Liver proteome of young domestic cats 7 days after oral Toxoplasma gondii infection

Cats and other felids are the only definitive hosts of Toxoplasma gondii, the protozoan parasite whose sexual stages in the feline gut produce the oocysts that spread infection. Kittens aged 2–3 months were given 100 tissue cysts of the type II PRU strain by mouth, or PBS as a control, and their livers were taken 7 days later, during the acute phase when tachyzoites disseminate through the body. Liver proteins were compared between infected and uninfected cats using isobaric iTRAQ labelling.

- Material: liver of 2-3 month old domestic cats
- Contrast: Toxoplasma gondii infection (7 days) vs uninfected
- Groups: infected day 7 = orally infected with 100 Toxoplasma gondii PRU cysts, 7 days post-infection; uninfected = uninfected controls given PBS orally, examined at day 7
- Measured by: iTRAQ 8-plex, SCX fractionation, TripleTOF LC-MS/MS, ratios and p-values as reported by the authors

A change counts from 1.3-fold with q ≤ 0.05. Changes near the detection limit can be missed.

Of 3165 proteins tested, 8 were higher and 3 lower in “infected day 7” than in “uninfected”.

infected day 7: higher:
- GPT2 (Alanine aminotransferase 2) from Homo sapiens — 2.1-fold
- GBP6 (Guanylate-binding protein 6) from Pongo abelii — 1.5-fold
- LYVE1 (Lymphatic vessel endothelial hyaluronic acid receptor 1) from Homo sapiens — 1.4-fold
- ETNPPL (Ethanolamine-phosphate phospho-lyase) from Homo sapiens — 1.3-fold
- AOC3 (Amine oxidase [copper-containing] 3) from Homo sapiens — 1.3-fold
- PEPD (Xaa-Pro dipeptidase) from Homo sapiens — 1.3-fold
- LSR (Lipolysis-stimulated lipoprotein receptor) from Homo sapiens — 1.3-fold
- FBN1 (Fibrillin-1) from Bos taurus — 1.3-fold

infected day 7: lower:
- ALDH1A1 (Aldehyde dehydrogenase 1A1) — 1.5-fold
- ACSL1 (Long-chain-fatty-acid--CoA ligase 1) — 1.4-fold
- TMT1B (Thiol S-methyltransferase TMT1B) — 1.3-fold

Guanylate-binding protein 6 is among the proteins that rise. It belongs to a family of interferon-inducible GTPases that attack the vacuoles housing intracellular parasites, so its increase fits an interferon response reaching the liver. The largest increase is in the mitochondrial alanine aminotransferase GPT2, while ALDH1A1 and the fatty-acid-activating enzyme ACSL1 fall, and every change stays close to or below twofold.